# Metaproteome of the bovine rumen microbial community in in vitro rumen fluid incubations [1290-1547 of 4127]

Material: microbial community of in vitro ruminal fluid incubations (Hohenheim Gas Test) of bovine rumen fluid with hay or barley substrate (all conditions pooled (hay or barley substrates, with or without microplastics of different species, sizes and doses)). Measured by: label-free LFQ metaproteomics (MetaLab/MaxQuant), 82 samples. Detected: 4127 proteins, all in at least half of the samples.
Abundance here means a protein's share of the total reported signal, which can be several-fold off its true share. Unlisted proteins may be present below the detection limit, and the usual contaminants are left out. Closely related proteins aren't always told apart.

| rank | gene or accession | name | abundance (%) | seen in |
| --- | --- | --- | --- | --- |
| 1290 | MGYG000292156_02234 | Chaperone protein HtpG | 0.015 | 77/82 |
| 1291 | MGYG000292689_00231 | DNA-directed RNA polymerase subunit alpha | 0.015 | 81/82 |
| 1292 | MGYG000291199_01462 | Cellulose 1,4-beta-cellobiosidase | 0.015 | 44/82 |
| 1293 | MGYG000294228_01583 | 60 kDa chaperonin | 0.015 | 48/82 |
| 1294 | MGYG000291263_01129 | hypothetical protein | 0.014 | 70/82 |
| 1295 | MGYG000291553_01384 | 50S ribosomal protein L6 | 0.014 | 62/82 |
| 1296 | MGYG000293046_02334 | hypothetical protein | 0.014 | 80/82 |
| 1297 | MGYG000292581_01613 | 30S ribosomal protein S9 | 0.014 | 76/82 |
| 1298 | MGYG000294392_00791 | 50S ribosomal protein L7/L12 | 0.014 | 46/82 |
| 1299 | MGYG000290396_00640 | 50S ribosomal protein L6 | 0.014 | 76/82 |
| 1300 | MGYG000295568_00097 | NAD(P)-specific glutamate dehydrogenase | 0.014 | 71/82 |
| 1301 | MGYG000290570_00168 | 50S ribosomal protein L1 | 0.014 | 48/82 |
| 1302 | MGYG000294252_01340 | hypothetical protein | 0.014 | 74/82 |
| 1303 | MGYG000292197_03091 | 30S ribosomal protein S1 | 0.014 | 73/82 |
| 1304 | MGYG000291889_01349 | Transcription termination/antitermination protein NusG | 0.014 | 79/82 |
| 1305 | MGYG000290784_00762 | Outer membrane protein 40 | 0.014 | 81/82 |
| 1306 | MGYG000292704_00726 | TonB-dependent receptor SusC | 0.014 | 82/82 |
| 1307 | MGYG000294152_00473 | 30S ribosomal protein S5 | 0.014 | 52/82 |
| 1308 | MGYG000293984_00429 | 30S ribosomal protein S5 | 0.014 | 42/82 |
| 1309 | MGYG000290186_01507 | Pyruvate, phosphate dikinase | 0.014 | 76/82 |
| 1310 | MGYG000292864_01364 | Pyrophosphate--fructose 6-phosphate 1-phosphotransferase | 0.014 | 70/82 |
| 1311 | MGYG000294565_01931 | hypothetical protein | 0.014 | 78/82 |
| 1312 | MGYG000295002_01473 | TonB-dependent receptor SusC | 0.014 | 59/82 |
| 1313 | MGYG000293561_01496 | 50S ribosomal protein L13 | 0.014 | 44/82 |
| 1314 | MGYG000294565_00620 | GMP synthase [glutamine-hydrolyzing] | 0.014 | 74/82 |
| 1315 | MGYG000292517_01384 | hypothetical protein | 0.014 | 80/82 |
| 1316 | MGYG000290109_01867 | Pyruvate:ferredoxin oxidoreductase | 0.014 | 73/82 |
| 1317 | MGYG000292313_00603 | Reverse rubrerythrin-1 | 0.014 | 55/82 |
| 1318 | MGYG000291840_01245 | Phosphoglycerate kinase | 0.014 | 77/82 |
| 1319 | MGYG000293486_02788 | Mannonate dehydratase | 0.014 | 78/82 |
| 1320 | MGYG000290574_01487 | putative transcriptional regulatory protein/MSMEI_2866 | 0.014 | 82/82 |
| 1321 | MGYG000290632_00464 | Lactate utilization protein B | 0.014 | 73/82 |
| 1322 | MGYG000291822_00893 | Peptidoglycan-associated lipoprotein | 0.014 | 79/82 |
| 1323 | MGYG000292581_02689 | hypothetical protein | 0.014 | 69/82 |
| 1324 | MGYG000290632_01231 | 30S ribosomal protein S5 | 0.014 | 64/82 |
| 1325 | MGYG000291691_00530 | Multiple sugar-binding protein | 0.014 | 79/82 |
| 1326 | MGYG000294537_01974 | Tol-Pal system protein TolR | 0.014 | 80/82 |
| 1327 | MGYG000290290_01372 | Pyruvate:ferredoxin oxidoreductase | 0.014 | 69/82 |
| 1328 | MGYG000294105_01283 | hypothetical protein | 0.014 | 73/82 |
| 1329 | MGYG000291784_01539 | hypothetical protein | 0.014 | 81/82 |
| 1330 | MGYG000291316_02718 | 3-hydroxybutyryl-CoA dehydrogenase | 0.014 | 74/82 |
| 1331 | MGYG000293093_00857 | hypothetical protein | 0.014 | 80/82 |
| 1332 | MGYG000295478_01186 | Glyceraldehyde-3-phosphate dehydrogenase | 0.014 | 68/82 |
| 1333 | MGYG000292528_02434 | hypothetical protein | 0.014 | 68/82 |
| 1334 | MGYG000294735_00873 | hypothetical protein | 0.014 | 72/82 |
| 1335 | MGYG000291121_01154 | TonB-dependent receptor P3 | 0.014 | 71/82 |
| 1336 | MGYG000293152_00139 | Acyl-CoA dehydrogenase | 0.014 | 80/82 |
| 1337 | MGYG000294278_00338 | Pyruvate:ferredoxin oxidoreductase | 0.014 | 75/82 |
| 1338 | MGYG000293324_01941 | DNA-binding protein HU | 0.014 | 52/82 |
| 1339 | MGYG000292356_02215 | Acetate kinase | 0.014 | 71/82 |
| 1340 | MGYG000294604_01797 | hypothetical protein | 0.014 | 81/82 |
| 1341 | MGYG000293806_00791 | 4-hydroxy-3-methylbut-2-enyl diphosphate reductase | 0.014 | 62/82 |
| 1342 | MGYG000293726_02309 | hypothetical protein | 0.014 | 58/82 |
| 1343 | MGYG000291839_00395 | Peptidoglycan-associated lipoprotein | 0.014 | 76/82 |
| 1344 | MGYG000292872_02729 | 50S ribosomal protein L11 | 0.014 | 46/82 |
| 1345 | MGYG000292032_00309 | Flagellar filament 31.3 kDa core protein | 0.014 | 60/82 |
| 1346 | MGYG000295568_01627 | hypothetical protein | 0.014 | 72/82 |
| 1347 | MGYG000290624_00446 | Major membrane protein I | 0.014 | 77/82 |
| 1348 | MGYG000292236_01415 | Formate acetyltransferase | 0.014 | 69/82 |
| 1349 | MGYG000293351_00406 | Bifunctional PGK/TIM | 0.014 | 76/82 |
| 1350 | MGYG000295184_00461 | L-rhamnose isomerase | 0.014 | 52/82 |
| 1351 | MGYG000294722_01036 | TonB-dependent receptor SusC | 0.014 | 79/82 |
| 1352 | MGYG000290595_01768 | DNA-directed RNA polymerase subunit beta | 0.014 | 75/82 |
| 1353 | MGYG000293276_02673 | 2-oxoglutarate oxidoreductase subunit KorA | 0.014 | 63/82 |
| 1354 | MGYG000295112_02301 | ABC transporter periplasmic-binding protein YtfQ | 0.014 | 76/82 |
| 1355 | MGYG000293567_00466 | Outer membrane protein 40 | 0.014 | 62/82 |
| 1356 | MGYG000292822_00043 | hypothetical protein | 0.014 | 72/82 |
| 1357 | MGYG000294555_00439 | GMP synthase [glutamine-hydrolyzing] | 0.014 | 72/82 |
| 1358 | MGYG000292367_00970 | 30S ribosomal protein S3 | 0.014 | 80/82 |
| 1359 | MGYG000292704_02415 | DNA-binding protein HU-beta | 0.014 | 73/82 |
| 1360 | MGYG000294952_03152 | DNA-directed RNA polymerase subunit beta | 0.014 | 68/82 |
| 1361 | MGYG000292067_01306 | GMP synthase [glutamine-hydrolyzing] | 0.014 | 60/82 |
| 1362 | MGYG000291089_00015 | hypothetical protein | 0.014 | 75/82 |
| 1363 | MGYG000292085_00093 | hypothetical protein | 0.014 | 53/82 |
| 1364 | MGYG000290476_01950 | Inosine-5-monophosphate dehydrogenase | 0.013 | 63/82 |
| 1365 | MGYG000291427_00993 | hypothetical protein | 0.013 | 74/82 |
| 1366 | MGYG000292573_01575 | 30S ribosomal protein S21 | 0.013 | 64/82 |
| 1367 | MGYG000295214_01528 | TonB-dependent receptor P3 | 0.013 | 74/82 |
| 1368 | MGYG000290667_01534 | Regulator of ribonuclease activity A | 0.013 | 78/82 |
| 1369 | MGYG000291685_01856 | Lysine--tRNA ligase | 0.013 | 74/82 |
| 1370 | MGYG000295114_00895 | Pyrophosphate--fructose 6-phosphate 1-phosphotransferase | 0.013 | 71/82 |
| 1371 | MGYG000290789_01596 | Ketol-acid reductoisomerase (NADP(+)) | 0.013 | 65/82 |
| 1372 | MGYG000294314_02170 | hypothetical protein | 0.013 | 74/82 |
| 1373 | MGYG000290404_02395 | hypothetical protein | 0.013 | 72/82 |
| 1374 | MGYG000291456_00846 | Inner membrane protein YqiK | 0.013 | 75/82 |
| 1375 | MGYG000292930_01119 | TonB-dependent receptor P3 | 0.013 | 76/82 |
| 1376 | MGYG000292100_00127 | hypothetical protein | 0.013 | 47/82 |
| 1377 | MGYG000291829_00784 | hypothetical protein | 0.013 | 61/82 |
| 1378 | MGYG000294583_01601 | Tryptophan--tRNA ligase 2 | 0.013 | 75/82 |
| 1379 | MGYG000292008_01557 | Phage shock protein A | 0.013 | 48/82 |
| 1380 | MGYG000291702_01705 | 50S ribosomal protein L24 | 0.013 | 66/82 |
| 1381 | MGYG000290646_02008 | Aspartate-semialdehyde dehydrogenase | 0.013 | 81/82 |
| 1382 | MGYG000294143_02258 | hypothetical protein | 0.013 | 79/82 |
| 1383 | MGYG000292027_02400 | Malate dehydrogenase | 0.013 | 80/82 |
| 1384 | MGYG000290476_00571 | 50S ribosomal protein L6 | 0.013 | 46/82 |
| 1385 | MGYG000295052_00034 | 30S ribosomal protein S4 | 0.013 | 43/82 |
| 1386 | MGYG000290479_01106 | Starch-binding protein SusD | 0.013 | 65/82 |
| 1387 | MGYG000290986_01968 | Pyruvate:ferredoxin oxidoreductase | 0.013 | 71/82 |
| 1388 | MGYG000292361_01949 | hypothetical protein | 0.013 | 45/82 |
| 1389 | MGYG000294642_00832 | DNA-directed RNA polymerase subunit beta | 0.013 | 66/82 |
| 1390 | MGYG000294505_00083 | Rubrerythrin-1 | 0.013 | 75/82 |
| 1391 | MGYG000292610_01983 | L-arabinose isomerase | 0.013 | 72/82 |
| 1392 | MGYG000294722_01720 | Periplasmic serine endoprotease DegP | 0.013 | 75/82 |
| 1393 | MGYG000290812_00781 | Outer membrane protein 40 | 0.013 | 81/82 |
| 1394 | MGYG000294185_01931 | Protein translocase subunit SecD | 0.013 | 72/82 |
| 1395 | MGYG000292361_01041 | 50S ribosomal protein L20 | 0.013 | 42/82 |
| 1396 | MGYG000291404_00864 | TonB-dependent receptor P3 | 0.013 | 82/82 |
| 1397 | MGYG000293998_02097 | Polyribonucleotide nucleotidyltransferase | 0.013 | 72/82 |
| 1398 | MGYG000293811_02553 | 50S ribosomal protein L10 | 0.013 | 77/82 |
| 1399 | MGYG000291127_02049 | Peptide transporter CstA | 0.013 | 68/82 |
| 1400 | MGYG000295376_01102 | Tryptophan synthase beta chain | 0.013 | 73/82 |
| 1401 | MGYG000290646_01854 | 60 kDa chaperonin | 0.013 | 73/82 |
| 1402 | MGYG000290646_00958 | Cell shape-determining protein Mbl | 0.013 | 79/82 |
| 1403 | MGYG000293725_00351 | hypothetical protein | 0.013 | 75/82 |
| 1404 | MGYG000290546_00229 | TonB-dependent receptor P3 | 0.013 | 72/82 |
| 1405 | MGYG000292495_00847 | Multiple sugar-binding periplasmic receptor ChvE | 0.013 | 75/82 |
| 1406 | MGYG000293005_01458 | hypothetical protein | 0.013 | 80/82 |
| 1407 | MGYG000294143_03153 | hypothetical protein | 0.013 | 46/82 |
| 1408 | MGYG000295052_02035 | Twitching mobility protein | 0.013 | 49/82 |
| 1409 | MGYG000290546_00178 | TonB-dependent receptor SusC | 0.013 | 72/82 |
| 1410 | MGYG000292800_02122 | hypothetical protein | 0.013 | 76/82 |
| 1411 | MGYG000292386_00964 | hypothetical protein | 0.013 | 79/82 |
| 1412 | MGYG000293580_00111 | hypothetical protein | 0.013 | 78/82 |
| 1413 | MGYG000292910_00295 | Peptidoglycan-associated lipoprotein | 0.013 | 66/82 |
| 1414 | MGYG000292023_03006 | TonB-dependent receptor P26 | 0.013 | 74/82 |
| 1415 | MGYG000290352_00599 | Glutamate--tRNA ligase | 0.013 | 79/82 |
| 1416 | MGYG000291461_00725 | 50S ribosomal protein L2 | 0.013 | 73/82 |
| 1417 | MGYG000295224_01326 | ABC transporter periplasmic-binding protein YtfQ | 0.013 | 77/82 |
| 1418 | MGYG000290032_02040 | hypothetical protein | 0.013 | 73/82 |
| 1419 | MGYG000290191_00243 | TonB-dependent receptor SusC | 0.013 | 73/82 |
| 1420 | MGYG000290520_01009 | Outer membrane protein 41 | 0.013 | 58/82 |
| 1421 | MGYG000292008_00637 | 50S ribosomal protein L7/L12 | 0.013 | 45/82 |
| 1422 | MGYG000293046_00751 | Polyribonucleotide nucleotidyltransferase | 0.013 | 68/82 |
| 1423 | MGYG000291227_01154 | Endo-1,4-beta-xylanase/feruloyl esterase | 0.013 | 73/82 |
| 1424 | MGYG000294565_01878 | O-acetylserine sulfhydrylase | 0.013 | 79/82 |
| 1425 | MGYG000290570_01327 | 50S ribosomal protein L13 | 0.013 | 44/82 |
| 1426 | MGYG000291620_01339 | hypothetical protein | 0.013 | 46/82 |
| 1427 | MGYG000294095_02530 | Caffeyl-CoA reductase-Etf complex subunit CarD | 0.013 | 75/82 |
| 1428 | MGYG000293294_02457 | Elongation factor Ts | 0.013 | 77/82 |
| 1429 | MGYG000292198_01856 | 50S ribosomal protein L3 | 0.013 | 47/82 |
| 1430 | MGYG000290570_00677 | ATP synthase subunit beta | 0.013 | 70/82 |
| 1431 | MGYG000293316_01031 | Phosphoglycerate kinase | 0.013 | 76/82 |
| 1432 | MGYG000290148_00822 | hypothetical protein | 0.013 | 48/82 |
| 1433 | MGYG000290476_00582 | 30S ribosomal protein S4 | 0.013 | 63/82 |
| 1434 | MGYG000290410_01243 | hypothetical protein | 0.013 | 41/82 |
| 1435 | MGYG000295002_00420 | Glucan 1,4-alpha-glucosidase SusB | 0.013 | 67/82 |
| 1436 | MGYG000290049_01581 | Glyceraldehyde-3-phosphate dehydrogenase A | 0.013 | 80/82 |
| 1437 | MGYG000291563_02207 | 50S ribosomal protein L10 | 0.013 | 60/82 |
| 1438 | MGYG000290644_01910 | Elongation factor Tu | 0.013 | 78/82 |
| 1439 | MGYG000295278_00048 | Phosphoglycerate kinase | 0.012 | 63/82 |
| 1440 | MGYG000290535_01648 | 30S ribosomal protein S10 | 0.012 | 71/82 |
| 1441 | MGYG000291685_01901 | TonB-dependent receptor P26 | 0.012 | 82/82 |
| 1442 | MGYG000290396_02042 | Outer membrane protein 40 | 0.012 | 72/82 |
| 1443 | MGYG000294659_00841 | 60 kDa chaperonin | 0.012 | 80/82 |
| 1444 | MGYG000292602_01350 | 50S ribosomal protein L14 | 0.012 | 76/82 |
| 1445 | MGYG000292132_01161 | Pyruvate, phosphate dikinase | 0.012 | 66/82 |
| 1446 | MGYG000293046_00460 | 30S ribosomal protein S2 | 0.012 | 76/82 |
| 1447 | MGYG000290476_00155 | Argininosuccinate synthase | 0.012 | 73/82 |
| 1448 | MGYG000293120_01463 | 50S ribosomal protein L20 | 0.012 | 53/82 |
| 1449 | MGYG000290316_01157 | Leucine-, isoleucine-, valine-, threonine-, and alanine-binding protein | 0.012 | 73/82 |
| 1450 | MGYG000293215_00475 | hypothetical protein | 0.012 | 72/82 |
| 1451 | MGYG000290578_00109 | hypothetical protein | 0.012 | 77/82 |
| 1452 | MGYG000292989_02305 | 30S ribosomal protein S9 | 0.012 | 41/82 |
| 1453 | MGYG000291691_03024 | Cellobiose phosphorylase | 0.012 | 71/82 |
| 1454 | MGYG000294314_01311 | SusD-like protein P2 | 0.012 | 67/82 |
| 1455 | MGYG000291574_00777 | putative protein | 0.012 | 74/82 |
| 1456 | MGYG000291989_02252 |  | 0.012 | 77/82 |
| 1457 | MGYG000294555_00889 | Propionyl-CoA carboxylase beta chain | 0.012 | 67/82 |
| 1458 | MGYG000293725_01802 | Cobalt-dependent inorganic pyrophosphatase | 0.012 | 70/82 |
| 1459 | MGYG000290479_01105 | TonB-dependent receptor SusC | 0.012 | 75/82 |
| 1460 | MGYG000290772_02131 | Bifunctional aspartokinase/homoserine dehydrogenase 1 | 0.012 | 72/82 |
| 1461 | MGYG000295052_00379 | DNA-binding protein HU | 0.012 | 45/82 |
| 1462 | MGYG000292008_00227 | Putative type II secretion system protein F | 0.012 | 50/82 |
| 1463 | MGYG000290136_01055 | D-galactose-binding periplasmic protein | 0.012 | 72/82 |
| 1464 | MGYG000294753_02285 | hypothetical protein | 0.012 | 67/82 |
| 1465 | MGYG000295541_01026 | Transcriptional regulatory protein WalR | 0.012 | 75/82 |
| 1466 | MGYG000290374_00291 | PTS system mannose-specific EIIC component | 0.012 | 43/82 |
| 1467 | MGYG000292183_01031 | Oligosaccharides import ATP-binding protein MsmX | 0.012 | 42/82 |
| 1468 | MGYG000292160_01553 | Aspartate carbamoyltransferase catalytic subunit | 0.012 | 70/82 |
| 1469 | MGYG000291250_01064 | TonB-dependent receptor SusC | 0.012 | 71/82 |
| 1470 | MGYG000290304_01978 | ABC transporter periplasmic-binding protein YtfQ | 0.012 | 77/82 |
| 1471 | MGYG000290306_00820 | TonB-dependent receptor SusC | 0.012 | 44/82 |
| 1472 | MGYG000291553_00539 | TonB-dependent receptor P3 | 0.012 | 51/82 |
| 1473 | MGYG000295517_00360 | hypothetical protein | 0.012 | 63/82 |
| 1474 | MGYG000291441_01086 | hypothetical protein | 0.012 | 75/82 |
| 1475 | MGYG000290870_00623 | ATP-dependent Clp protease proteolytic subunit | 0.012 | 73/82 |
| 1476 | MGYG000290776_01117 | hypothetical protein | 0.012 | 70/82 |
| 1477 | MGYG000294392_00793 | 50S ribosomal protein L1 | 0.012 | 74/82 |
| 1478 | MGYG000293855_00787 | TonB-dependent receptor P3 | 0.012 | 74/82 |
| 1479 | MGYG000294199_00922 | hypothetical protein | 0.012 | 76/82 |
| 1480 | MGYG000291404_01769 | Peptidoglycan-associated lipoprotein | 0.012 | 78/82 |
| 1481 | MGYG000291189_01692 | Caffeyl-CoA reductase-Etf complex subunit CarE | 0.012 | 74/82 |
| 1482 | MGYG000292746_00322 | Fructose-bisphosphate aldolase | 0.012 | 76/82 |
| 1483 | MGYG000294866_01279 | TonB-dependent receptor SusC | 0.012 | 70/82 |
| 1484 | MGYG000291089_00876 | Multidrug resistance protein MdtE | 0.012 | 78/82 |
| 1485 | MGYG000293046_00690 | Outer membrane protein 40 | 0.012 | 76/82 |
| 1486 | MGYG000293585_00842 | Xylose isomerase | 0.012 | 66/82 |
| 1487 | MGYG000293691_00204 | hypothetical protein | 0.012 | 52/82 |
| 1488 | MGYG000290257_01847 | hypothetical protein | 0.012 | 72/82 |
| 1489 | MGYG000294185_00018 | 2-isopropylmalate synthase | 0.012 | 81/82 |
| 1490 | MGYG000293802_00549 | 30S ribosomal protein S2 | 0.012 | 73/82 |
| 1491 | MGYG000293260_01290 | hypothetical protein | 0.012 | 78/82 |
| 1492 | MGYG000293159_02229 | Peptidoglycan-associated lipoprotein | 0.012 | 76/82 |
| 1493 | MGYG000292705_01391 | 30S ribosomal protein S13 | 0.012 | 74/82 |
| 1494 | MGYG000291992_00815 | hypothetical protein | 0.012 | 70/82 |
| 1495 | MGYG000291689_00360 | General stress protein CTC | 0.012 | 71/82 |
| 1496 | MGYG000295372_00432 | hypothetical protein | 0.012 | 45/82 |
| 1497 | MGYG000295109_00026 | 50S ribosomal protein L4 | 0.012 | 70/82 |
| 1498 | MGYG000293107_01868 | 50S ribosomal protein L3 | 0.012 | 67/82 |
| 1499 | MGYG000294185_02202 | TonB-dependent receptor SusC | 0.012 | 75/82 |
| 1500 | MGYG000291829_02024 | Chemotaxis protein CheW | 0.012 | 42/82 |
| 1501 | MGYG000293165_02393 | Enolase | 0.012 | 73/82 |
| 1502 | MGYG000291461_00985 | Oligopeptide-binding protein OppA | 0.012 | 41/82 |
| 1503 | MGYG000290574_01760 | Acetyl-coenzyme A carboxylase carboxyl transferase subunit beta, chloroplastic | 0.012 | 79/82 |
| 1504 | MGYG000292882_00087 | Solute-binding protein | 0.012 | 72/82 |
| 1505 | MGYG000292100_01789 | hypothetical protein | 0.012 | 81/82 |
| 1506 | MGYG000291334_01177 | DNA-directed RNA polymerase subunit beta | 0.012 | 71/82 |
| 1507 | MGYG000293842_00650 | hypothetical protein | 0.012 | 41/82 |
| 1508 | MGYG000290570_01416 | L-lactate dehydrogenase | 0.012 | 54/82 |
| 1509 | MGYG000293205_01226 | TonB-dependent receptor SusC | 0.012 | 79/82 |
| 1510 | MGYG000294454_00946 | hypothetical protein | 0.012 | 78/82 |
| 1511 | MGYG000290574_00337 | hypothetical protein | 0.012 | 80/82 |
| 1512 | MGYG000293807_02411 | Elongation factor Tu | 0.012 | 48/82 |
| 1513 | MGYG000293086_02071 | Glutaconyl-CoA decarboxylase subunit gamma | 0.012 | 76/82 |
| 1514 | MGYG000290124_00752 | ATP-dependent Clp protease ATP-binding subunit ClpX | 0.012 | 80/82 |
| 1515 | MGYG000294783_01776 | Aspartate--ammonia ligase | 0.012 | 76/82 |
| 1516 | MGYG000294528_01078 | Pyruvate, phosphate dikinase | 0.012 | 71/82 |
| 1517 | MGYG000292085_02352 | Large-conductance mechanosensitive channel | 0.012 | 72/82 |
| 1518 | MGYG000293760_01191 | Thiamine kinase | 0.012 | 41/82 |
| 1519 | MGYG000290312_00838 | Altronate oxidoreductase | 0.012 | 67/82 |
| 1520 | MGYG000291488_00455 | Elongation factor Tu | 0.012 | 65/82 |
| 1521 | MGYG000291072_00330 | Elongation factor Tu | 0.012 | 53/82 |
| 1522 | MGYG000292008_00474 | Glucose-6-phosphate isomerase | 0.012 | 71/82 |
| 1523 | MGYG000290578_01654 | hypothetical protein | 0.012 | 76/82 |
| 1524 | MGYG000292361_01630 | hypothetical protein | 0.012 | 50/82 |
| 1525 | MGYG000291553_00080 | UDP-N-acetylglucosamine 4-epimerase | 0.012 | 50/82 |
| 1526 | MGYG000295430_01923 | putative protein | 0.012 | 76/82 |
| 1527 | MGYG000290241_01053 | DNA repair protein RadA | 0.012 | 55/82 |
| 1528 | MGYG000293785_01499 | NADP-specific glutamate dehydrogenase | 0.012 | 68/82 |
| 1529 | MGYG000292777_00381 | hypothetical protein | 0.012 | 49/82 |
| 1530 | MGYG000291154_01065 | Phenylalanine--tRNA ligase alpha subunit | 0.012 | 78/82 |
| 1531 | MGYG000293806_00619 | Vitamin B12 import ATP-binding protein BtuD | 0.012 | 75/82 |
| 1532 | MGYG000292986_01786 | Glycerol uptake facilitator protein | 0.012 | 69/82 |
| 1533 | MGYG000291592_01355 | TonB-dependent receptor SusC | 0.012 | 67/82 |
| 1534 | MGYG000291574_02250 | Lipoprotein LipO | 0.011 | 71/82 |
| 1535 | MGYG000291563_01871 | Fumarate reductase flavoprotein subunit | 0.011 | 66/82 |
| 1536 | MGYG000290574_01508 | Regulatory protein AsnC | 0.011 | 79/82 |
| 1537 | MGYG000292739_02673 | TonB-dependent receptor P26 | 0.011 | 47/82 |
| 1538 | MGYG000294952_02139 | hypothetical protein | 0.011 | 63/82 |
| 1539 | MGYG000290735_01080 | DNA-binding protein HU | 0.011 | 58/82 |
| 1540 | MGYG000290601_00112 | Isocitrate dehydrogenase | 0.011 | 50/82 |
| 1541 | MGYG000292758_00888 | hypothetical protein | 0.011 | 80/82 |
| 1542 | MGYG000294905_01179 | Phosphoenolpyruvate carboxykinase (ATP) | 0.011 | 78/82 |
| 1543 | MGYG000292942_00969 | 30S ribosomal protein S12 | 0.011 | 45/82 |
| 1544 | MGYG000290220_01535 | Elongation factor Tu | 0.011 | 52/82 |
| 1545 | MGYG000292483_00182 | Pyruvate:ferredoxin oxidoreductase | 0.011 | 61/82 |
| 1546 | MGYG000295541_00413 | ATP-dependent Clp protease ATP-binding subunit ClpX | 0.011 | 73/82 |
| 1547 | MGYG000290965_00590 | 30S ribosomal protein S1 | 0.011 | 77/82 |